I79_011288 – SWI/SNF complex subunit SMARCC1 in Cricetulus griseus [G3HKQ9]

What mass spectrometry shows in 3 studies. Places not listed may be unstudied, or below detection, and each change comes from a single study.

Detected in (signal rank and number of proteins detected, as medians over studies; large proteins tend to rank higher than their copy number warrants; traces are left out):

CHO-K1GS cells; #780 of 4700 (1 study)
CHO-K1 cells; #940 of 4400 (3 studies, 630 to 970)

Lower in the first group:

stationary phase (168 h) vs exponential growth phase (96 h) [non-antibody-producing CHO-K1GS cells grown in shake-flask culture]: 1.6x (n=4)